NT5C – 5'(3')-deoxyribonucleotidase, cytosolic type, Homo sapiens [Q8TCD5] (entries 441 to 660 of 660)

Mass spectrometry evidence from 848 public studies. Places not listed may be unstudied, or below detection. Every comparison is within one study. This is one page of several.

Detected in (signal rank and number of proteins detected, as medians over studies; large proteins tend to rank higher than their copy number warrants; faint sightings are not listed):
- PLB-985 cells	rank 3400 of 5900 (1 study)
- MM.1S cells	rank 3600 of 6900 (4 studies, 3000 to 4600)
- MIA PaCa-2 cells	rank 3600 of 6400 (2 studies, 2900 to 4300)
- SET-2 cells	rank 3400 of 5900 (1 study)
- cultured breast cell line	rank 3700 of 6900 (1 study)
- SEM cells	rank 4000 of 8100 (1 study)
- Huh7 cells	rank 3900 of 7600 (7 studies, 1700 to 4500)
- neutrophils	rank 3200 of 5000 (1 study)
- HK-2 cells (Homo sapiens with Severe acute respiratory syndrome coronavirus 2)	rank 3000 of 4300 (1 study)
- RS4;11 cells	rank 3500 of 5800 (1 study)
- Burkitt lymphoma tumor	rank 3200 of 4900 (1 study)
- PL-21 cells	rank 3400 of 5700 (1 study)
- MM6 cells	rank 3500 of 5900 (1 study)
- 1BR3-hTERT cells	rank 3900 of 7400 (1 study)
- kidney endothelial cells	rank 4200 of 8500 (1 study)
- OECM-1 cells	rank 3700 of 6700 (1 study)
- OVCAR-3 cells	rank 4300 of 8700 (2 studies, 3900 to 4600)
- proximal tubular epithelial cells	rank 3600 of 6400 (1 study)
- Caco-2 cells (Homo sapiens with Severe acute respiratory syndrome coronavirus 2)	rank 3200 of 4900 (2 studies, 2800 to 3600)
- craniopharyngioma	rank 3300 of 5300 (1 study)
- THP-1 macrophages	rank 3400 of 5500 (6 studies, 1900 to 4500)
- ARPE-19 cells	rank 3700 of 6600 (2 studies, 3100 to 4300)
- dentate gyrus	rank 3200 of 4900 (1 study)
- AC16 cells (Homo sapiens with Severe acute respiratory syndrome coronavirus 2)	rank 3000 of 4400 (1 study)
- bronchoalveolar lavage fluid	rank 3100 of 4600 (1 study)
- BT-474 cells	rank 4000 of 7300 (2 studies, 2800 to 5100)
- RC-K8 cells	rank 4100 of 7800 (1 study)
- peripheral blood AML blasts	rank 3400 of 5500 (1 study)
- fibroblasts (Homo sapiens with Murine respirovirus)	rank 4000 of 7300 (1 study)
- OV231 cells	rank 3900 of 7200 (1 study)
- embryoid bodies	rank 4000 of 7200 (1 study)
- iPSC-derived neural cells	rank 4200 of 8300 (1 study)
- Flp-In 293 cells	rank 4100 of 7700 (1 study)
- A549 cells (Homo sapiens with Simian adenovirus Y25 with Severe acute respiratory syndrome coronavirus 2)	rank 3800 of 6400 (1 study)
- SK-BR-3 cells	rank 3500 of 5600 (3 studies, 2100 to 3900)
- KM12L4a cells	rank 3500 of 5600 (1 study)
- PNT1A cells	rank 3400 of 5300 (1 study)
- vertebra	rank 3600 of 5700 (1 study)
- blood neutrophils	rank 3400 of 5000 (1 study)
- N/TERT-1 keratinocytes	rank 4000 of 6900 (1 study)
- hepatic stellate cells	rank 3800 of 6400 (1 study)
- lung endothelial cells	rank 4400 of 8500 (1 study)
- A549-hACE2 cells	rank 3900 of 6700 (1 study)
- KG-1a cells	rank 3700 of 6000 (1 study)
- OVCAR-8 cells	rank 3800 of 6300 (2 studies, 3100 to 4600)
- RCC4 cells	rank 3800 of 6300 (1 study)
- monocyte-derived macrophages	rank 3700 of 5800 (4 studies, 3100 to 4300)
- A549-hACE2 cells (Homo sapiens with Severe acute respiratory syndrome coronavirus 2)	rank 4000 of 6700 (1 study)
- midbrain organoids	rank 3900 of 6300 (1 study)
- OCI-AML5 cells	rank 3800 of 5900 (1 study)
- LS1034 cells	rank 4300 of 7900 (1 study)
- brain endothelial cells	rank 4500 of 8500 (1 study)
- DKFZ-BT40 cells	rank 3700 of 5600 (1 study)
- skull	rank 3500 of 5100 (1 study)
- HFFF2 cells	rank 4000 of 6700 (1 study)
- MDA-MB-231-LM2 cells	rank 3700 of 5600 (1 study)
- Mono-Mac-6 cells	rank 3800 of 6000 (1 study)
- valve interstitial cells	rank 4300 of 7600 (1 study)
- iPSC-derived midbrain progenitor cells	rank 4100 of 6700 (1 study)
- HaCaT cells (Homo sapiens with Human alphaherpesvirus 1)	rank 4000 of 6600 (1 study)
- ML-2 cells	rank 3800 of 5800 (1 study)
- HUVEC	rank 4600 of 8500 (3 studies, 3700 to 4700)
- HEK293 Flp-In cells	rank 4600 of 8400 (1 study)
- mesenchymal stem cells	rank 4200 of 6800 (3 studies, 2000 to 4600)
- EOL-1 cells	rank 3900 of 5900 (1 study)
- tumor pericytes	rank 3800 of 5600 (1 study)
- SNU-423 cells	rank 4100 of 6600 (1 study)
- HFFF-TERT fibroblasts (Homo sapiens with Human betaherpesvirus 5)	rank 4300 of 7000 (2 studies, 4200 to 4300)
- SK-MEL-28 cells	rank 5300 of 11000 (1 study)
- patient-derived tumoroids	rank 4200 of 6600 (1 study)
- MOLT-4 cells	rank 4100 of 6100 (1 study)
- NCI-H1975 cells	rank 4600 of 7900 (1 study)
- MCF10A cells	rank 4400 of 7300 (4 studies, 3700 to 4500)
- SKOV3-IP1 cells	rank 4100 of 6300 (1 study)
- cardiac endothelial cells	rank 4800 of 8400 (1 study)
- U937 cells	rank 4500 of 7300 (1 study)
- 2-cell embryo	rank 4100 of 6100 (1 study)
- umbilical vein endothelial cells	rank 4200 of 6300 (2 studies, 4100 to 4300)
- SU.86.86 cells	rank 4700 of 7900 (1 study)
- osteosarcoma cells	rank 4500 of 7100 (1 study)
- SKM-1 cells	rank 4100 of 6000 (1 study)
- Huh7 cells (Homo sapiens with MERS coronavirus)	rank 4600 of 6900 (1 study)
- Flp-In T-REx 293 cells	rank 5100 of 8300 (1 study)
- THP-1 macrophages (Homo sapiens with Vaccinia virus)	rank 4800 of 7200 (1 study)
- T-REx-293 cells	rank 5400 of 8900 (1 study)
- D283 Med cells	rank 5800 of 9600 (1 study)
- aortic endothelial cells	rank 5500 of 8600 (1 study)
- OCI-Ly1 cells	rank 5300 of 7900 (1 study)
- BT-20 cells	rank 5600 of 8100 (1 study)
- blood outgrowth endothelial cells	rank 5700 of 8300 (1 study)
- NCI-H929 cells	rank 5900 of 8500 (1 study)

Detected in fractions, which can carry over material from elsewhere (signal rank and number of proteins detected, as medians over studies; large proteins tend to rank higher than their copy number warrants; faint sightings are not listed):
- MHCC97L cells, extracellular vesicles	rank 240 of 1500 (1 study)
- MHCCLM3 cells, extracellular vesicles	rank 300 of 1500 (1 study)
- retina, lysis buffer extract	rank 540 of 4400 (1 study)
- urine, extracellular vesicles	rank 640 of 2300 (2 studies, 450 to 830)
- seminal plasma, extracellular vesicles	rank 660 of 2200 (1 study)
- SW480 cells, culture medium	rank 1100 of 5100 (1 study)
- LS1034 cells, culture medium	rank 1200 of 5700 (1 study)
- retina, RIPA buffer extract	rank 1100 of 4600 (1 study)
- IMR-90 cells, soluble fraction	rank 2000 of 7100 (1 study)
- fibroblasts, cytosol	rank 1800 of 6100 (1 study)

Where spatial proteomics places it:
- cytosol	U2OS cells, SGBS adipocytes, SGBS preadipocytes, iPSC-CMs, A549 cells

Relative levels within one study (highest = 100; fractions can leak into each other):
- autonomic ganglia cancer cell lines 100, haematopoietic and lymphoid cancer cell lines 68, large intestine cancer cell lines 67, kidney cancer cell lines 53, down to thyroid cancer cells 28
- SK-BR-3 cells 100, MCF7 cells 93, LCC2 cells 91, HCC70 cells 63, down to HCC1187 cells 33
- T47D cells 100, MDA-MB-157 cells 91, HCC1419 cells 67, MCF7 cells 60, down to CAL-51 cells 33
- MDA-MB-453 cells 100, MDA-MB-231 cells 58, HCC1599 cells 48, MDA-MB-468 cells 47, down to BT-549 cells 38
- foreskin fibroblasts 100, embryoid bodies 61, induced pluripotent stem cells 55
- OCI-AML3 cells 100, Kasumi-1 cells 88, SIG-M5 cells 84, ME-1 cells 82, down to NB4 cells 14
- A375 cells 100, RPMI-7951 cells 53, SH-4 cells 43, SK-MEL-3 cells 20, down to SK-MEL-1 cells 12
- TALL-104 cells 100, COG-LL-394h cells 94, MOLT-14 cells 60, KOPN-8 cells 56, down to NALM-6 cells 14
- TT cells 100, COR-L24 cells 99, KYSE-270 cells 51, SU.86.86 cells 24
- SK-N-AS cells 100, HEK293T cells 46, Jurkat cells 37, CAL-33 cells 27
- HCT116 cells 100, HEK293T cells 74, U2OS cells 50, RPE1 cells 45
- K562 cells 100, SK-MEL-2 cells 84, MCF7 cells 72, A431 cells 60, down to NCI-H1975 cells 20
- AsPC-1 cells 100, SW1990 cells 55, HPAC cells 41, PANC-1 cells 33, down to Panc 10.05 cells 19
- PLC/PRF/5 cells 100, HLF cells 90, Huh-6 cells 79, HuH-1 cells 76, down to PH5CM-LTb1 cells 4
- NCI-H1437 cells culture medium 100, NCI-H1975 cells culture medium 44, NCI-H23 cells culture medium 40
- fractions of neural stem cells: cytosol 100, whole 77, nucleus 23
- K562 cells 100, MOLM-16 cells 68, NOMO-1 cells 40

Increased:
- PeS-9 (4 µM, 48 h) vs DMSO vehicle, in human 22Rv1 prostate cancer cells: 1.9× (n=3)
- 22Rv1 prostate cancer cells vs benign RWPE-1 cells, both in MEM, in human 22Rv1 prostate cancer cells vs human RWPE-1 benign prostate epithelial cells: 2.1× (n=3)
- dBET6-resistant vs parental, in human A1847 ovarian cancer cells: 2.4× (n=4)
- thalidomide-degrader-resistant vs parental, in human A1847 ovarian cancer cells: 2.1× (n=4)
- gemcitabine (20 nM, 24 h) vs untreated, in human A375 melanoma cells: 1.6× (n=3)
- osteogenic induction for 14 days vs growth medium (day 0), mock control cells, in human ASC/TERT1 adipose-derived mesenchymal stem cells carrying an empty vector: 1.5× (n=3)
- c9+FTLD-TDP vs healthy control, in brain tissue from human donors: 1.7× (n=10)
- SARS-CoV-2 infection (24 h) vs mock, in human Calu-3 cells: 1.4× (n=3)
- day 70 vs day 0 of differentiation, in human cerebral organoids derived from stem cells: 1.5× (n=4)
- day 120 vs day 0 of differentiation, in human cerebral organoids derived from stem cells: 1.5× (n=4)
- Torin vs DMSO, in cultured human cells (FamC set): 1.6× (n=4)
- FBL knockdown vs scrambled control, 96 h, in cultured human cells: 1.3× (n=3)
- Alzheimer's disease (Braak 4-6) vs non-demented controls (Braak 0-3), in frontal cortex tissue homogenates from human donors: 1.5× (n=30)
- HNF4A DNA-binding domain deletion vs wild type, at day 16, in immature hepatocytes (day 16 of differentiation) derived from human embryonic stem cells: 1.7× (n=4)
- narciclasine (24 h) vs DMSO, in human HMC3 microglial cells: 1.8× (n=3)
- Torin2 (24 h) vs DMSO, in human HMC3 microglial cells: 1.6× (n=3)
- miR-940 overexpression vs control pre-miR transfection, in human HT-1080 fibrosarcoma cells: 1.5× (n=4)
- Inflachromene (5 days) vs untreated, in proliferative early-passage human IMR90 lung fibroblasts: 1.5× (n=3)
- day 2 vs day 0 of neuronal differentiation, in H9 human embryonic stem cells differentiating into induced neurons by NGN2 induction: 1.5× (n=2)
- day 4 vs day 0 of neuronal differentiation, in H9 human embryonic stem cells differentiating into induced neurons by NGN2 induction: 1.7× (n=2)
- day 6 vs day 0 of neuronal differentiation, in H9 human embryonic stem cells differentiating into induced neurons by NGN2 induction: 1.4× (n=2)
- day 8 vs day 0 of neuronal differentiation, in H9 human embryonic stem cells differentiating into induced neurons by NGN2 induction: 1.4× (n=2)
- day 60 vs day 5 of maturation, cTnC D65A mutant, in human iPSC-derived cardiomyocytes: 2.4× (n=3)
- day 10 of neuronal differentiation vs undifferentiated iPSCs, in human KOLF2.1J iPSCs differentiated into neurons in culture: 1.6× (n=5)
- day 21 of neuronal differentiation vs undifferentiated iPSCs, in human KOLF2.1J iPSCs differentiated into neurons in culture: 1.5× (n=5)
- chronic BRAF-inhibitor resistant vs parental, both DMSO-treated, in human K029A melanoma cells: 4.4× (n=3)
- 10 nM R1881 vs ethanol vehicle, in human LNCaP cells grown in charcoal-stripped serum medium: 1.8× (n=3)
- long-term estrogen deprivation vs parental regular medium, in human MCF7 breast cancer cells: 1.8× (n=3)
- formalin-fixed paraffin-embedded vs fresh frozen preservation, in WHO grade I meningioma tumour tissue from patients: 2.6× (n=8)
- E14 (1 µM, 18 h) vs DMSO, in human MM.1S multiple myeloma cells: 1.5× (n=4)
- BCL2 inhibitor (72 h) vs DMSO, in human high-grade serous ovarian cancer cells: 1.8× (n=3)
- pancreatoblastoma vs normal, in formalin-fixed paraffin-embedded pancreas tissue from people: 1.7× (n=9)
- pancreatoblastoma vs acinar cell carcinoma, in formalin-fixed paraffin-embedded pancreas tissue from people: 1.8× (n=10)
- day 8 vs day 0 of neuronal induction, 2D culture, in human ReNcell neural stem cells differentiated into neurons: 1.4× (n=2)
- retinoic acid (7 days) vs vehicle, in human SH-SY5Y neuroblastoma cells: 1.7× (n=3)
- synovial sarcoma vs undifferentiated pleomorphic sarcoma, in formalin-fixed paraffin-embedded soft tissue sarcoma tumours from patients: 1.6× (n=8)
- hypoxia vs normoxia, both at pH 7.4, in human SW1222 colorectal cancer cells: 1.9× (n=3)
- early-onset Alzheimer's disease vs age-matched cognitively unimpaired younger controls, in post-mortem middle temporal lobe grey matter from human donors: 2.1× (n=11)
- 32 °C vs 37 °C in CPSF6 knockdown cells, in human U-2 OS osteosarcoma cells: 1.6× (n=4)
- etoposide-resistant WERI-ETOR vs parental WERI-RB1, in human WERI-RB1 retinoblastoma cells: 1.9× (n=5)
- MS chronic inactive lesion vs MS periplaque white matter, in laser-microdissected formalin-fixed post-mortem human brain tissue: 4.7× (n=3)

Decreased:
- EBV infection (2 days) vs uninfected, in primary B cells isolated from human peripheral blood and cultured: 1.3× (n=3)
- EBV infection (4 days) vs uninfected, in primary B cells isolated from human peripheral blood and cultured: 1.8× (n=3)
- EBV infection (7 days) vs uninfected, in primary B cells isolated from human peripheral blood and cultured: 1.8× (n=3)
- EBV infection (14 days) vs uninfected, in primary B cells isolated from human peripheral blood and cultured: 1.7× (n=3)
- EBV infection (28 days) vs uninfected, in primary B cells isolated from human peripheral blood and cultured: 1.8× (n=3)
- triple-negative breast tumor vs matched adjacent non-tumor tissue, in surgically resected breast tissue from patients with triple-negative breast cancer: 1.7× (n=9)
- 96 h after BCR stimulation vs before stimulation, in primary chronic lymphocytic leukemia B cells from peripheral blood of patients, cultured ex vivo: 1.8× (n=6)
- colorectal adenocarcinoma vs matched benign colonic mucosa, in colorectal adenocarcinoma tissue of colorectal cancer patients vs colonic mucosa of colorectal cancer patients: 1.5× (n=15)
- doxycycline-induced EWSR1-FLI1 knockdown vs untreated, in human EW-1 Ewing sarcoma cells with doxycycline-inducible EWSR1-FLI1 shRNA: 2.3× (n=3)
- STIL vs FOXJ1-negative epithelium, in laser-microdissected epithelial cells from human fallopian tube lesions and high-grade serous carcinoma: 1.7× (n=8)
- invasive carcinoma vs FOXJ1-negative epithelium, in laser-microdissected epithelial cells from human fallopian tube lesions and high-grade serous carcinoma: 1.8× (n=6)
- auranofin vs untreated control, in human HCT116 colorectal carcinoma cells: 2.2× (n=3)
- AAV5 triple transfection (72 h) vs mock transfection, in human FreeStyle 293-F (HEK293) suspension cells: 2.1× (n=3)
- chronic heat stress 39 °C for 1 day vs 37 °C, wild type, in human HEK293T cells: 2.1× (n=3)
- chronic heat stress 39 °C for 4 days vs 37 °C, wild type, in human HEK293T cells: 3.4× (n=3)
- chronic heat stress 39 °C for 1 day vs 37 °C, Hsp90α knockout, in human HEK293T cells: 1.5× (n=3)
- chronic heat stress 39 °C for 4 days vs 37 °C, Hsp90α knockout, in human HEK293T cells: 2.9× (n=3)
- chronic heat stress 39 °C for 4 days vs 37 °C, Hsp90β knockout, in human HEK293T cells: 1.7× (n=3)
- HCMV infection (72 h) vs mock, in wild-type cells, in human HFF-1 foreskin fibroblasts: 1.5× (n=4)
- HCMV infection (72 h) vs mock, in ZAP knockout cells, in human HFF-1 foreskin fibroblasts: 1.5× (n=4)
- JC polyomavirus infection (day 14) vs mock infection, in small extracellular vesicles from the supernatant of human iPSC-derived astrocytes: 1.5× (n=4)
- day 11 of differentiation vs day 0 iPSCs, in human Ff-I01 iPSCs differentiated into hepatocyte-like cells in 2D culture: 1.4× (n=3)
- day 13 of differentiation vs day 0 iPSCs, in human Ff-I01 iPSCs differentiated into hepatocyte-like cells in 2D culture: 1.5× (n=3)
- day 17 of differentiation vs day 0 iPSCs, in human Ff-I01 iPSCs differentiated into hepatocyte-like cells in 2D culture: 1.8× (n=2)
- day 21 of differentiation vs day 0 iPSCs, in human Ff-I01 iPSCs differentiated into hepatocyte-like cells in 2D culture: 1.5× (n=3)
- day 15 of differentiation vs day 0, wild type, in human LUHMES cells differentiated towards neurons in culture: 2× (n=3)
- palbociclib (7 days) vs DMSO, in serum-containing medium, in human MDA-MB-231 breast cancer cells: 1.6× (n=2)
- palbociclib (7 days) vs DMSO, serum-free medium for the last 24 h, in human MDA-MB-231 breast cancer cells: 1.5× (n=3)
- palbociclib (7 days) vs DMSO, in serum-free culture medium of human MDA-MB-231 breast cancer cells: 1.3× (n=3)
- signet ring carcinoma cells vs non-cancerous epithelial cells, in laser-microdissected cells from formalin-fixed prostate tissue of a patient with signet ring cell carcinoma: 1.7× (n=3)
- JNJ-64619178 plus indisulam (96 h) vs DMSO, in human PSN1 pancreatic cancer cells: 2.2× (n=8)
- day 18 vs day 0 of neuronal induction, 3D culture, in human ReNcell neural stem cells differentiated into neurons: 1.6× (n=2)
- palbociclib alone (enlarged) vs palbociclib plus Torin1 for 6 days, in human RPE1 cells arrested in G1 with palbociclib: 1.4× (n=3)
- 500 nM decitabine vs untreated, in human SKOV3-IP1 ovarian cancer cells: 1.8× (n=3)
- MZ1-resistant vs parental, in human SUM159 breast cancer cells: 2.8× (n=4)
- Semliki Forest virus infection vs mock, in human THP-1 cells: 2.2× (n=4)
- CPSF6 knockdown vs non-silencing control, both at 37 °C, in human U-2 OS osteosarcoma cells: 1.9× (n=4)
- CPSF6 knockdown vs non-silencing control, both at 32 °C, in human U-2 OS osteosarcoma cells: 1.7× (n=4)
- CPSF6 knockdown vs non-silencing control, both at 39 °C, in human U-2 OS osteosarcoma cells: 2.7× (n=4)

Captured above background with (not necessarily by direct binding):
- SFB-FAM134B pull-down vs SFB-empty pull-down, both with non-targeting siRNA, in pull-downs of SFB-tagged proteins from human HEK293T cells: 2.1× (n=3)

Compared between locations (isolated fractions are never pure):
- density fraction 4 (endo-lysosomal-enriched EVs) vs fraction 1 (plasma membrane-enriched EVs), in extracellular vesicles isolated by density gradient from postmortem brain tissue of individuals with Alzheimer's disease: 2.3× lower (n=8)
- nucleus vs cytosol, resting cells, in Homo sapiens CD4+ T cells: 2.4× lower (n=3)
- exomeres vs extracellular vesicle pellet, 2D culture, in conditioned medium of human DiFi colorectal cancer cells: 6.5× lower (n=3)
- exomeres vs extracellular vesicle pellet, 3D culture, in conditioned medium of human DiFi colorectal cancer cells: quantified only in EV pellet 3D (n=3)
- embryonic stem cells vs foreskin fibroblasts, in Homo sapiens: quantified only in hESCs (n=3)
- fibroblasts vs iPSCs, in Homo sapiens: 1.8× higher (n=3)
- foreskin fibroblasts vs HS980 embryonic stem cells, in Homo sapiens: 1.4× higher (n=3)
- nuclear vs cytoplasmic fraction, mock-infected, in Homo sapiens foreskin fibroblasts: 5.9× lower (n=3)
- microsomes vs cell lysate, in human HEK293T cells expressing cleavable epitope-tagged REEP5: 1.6× lower (n=3)
- HepG2 cells vs PH5CH hepatocytes, in Homo sapiens: 1.6× higher (n=3)
- nucleus vs whole cell input, in human neural stem cells: 3.3× lower (n=4)
- nucleus vs cytosol, in human neural stem cells: 4.3× lower (n=4)
- hSYN1::dTomato+ neurons vs SOX2::EGFP+ progenitors at day 60, in Homo sapiens: 1.5× lower (n=3)
- hSYN1::dTomato+ neurons vs SOX2::EGFP+ progenitors at day 90, in Homo sapiens: 1.5× lower (n=3)
- hSYN1::dTomato+ neurons vs SOX2::EGFP+ progenitors at day 120, in Homo sapiens: 1.5× lower (n=3)
- PC3 vs 22RV1 cells, both vehicle controls in full medium, in Homo sapiens: 2.9× lower (n=2)

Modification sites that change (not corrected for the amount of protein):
- K112 acetylation (Q8TCD5): HDAC3 knockout with catalytically inactive HDAC3 vs wild type, in human HAP1 cells: 2× lower (n=3)
- S100 phosphorylation (Q8TCD5): 10% serum (10 min) vs untreated, in human cardiac myocytes (HCM) in culture: 1.9× lower (n=4)
- S100 phosphorylation (Q8TCD5): 10% serum (10 min) vs untreated, in human ML-1 cells: 1.8× lower (n=4)
- S182 phosphorylation (Q8TCD5): USP7 inhibitor (4 h) vs untreated, in human retinal pigment epithelial cells: 1.4× higher (n=2)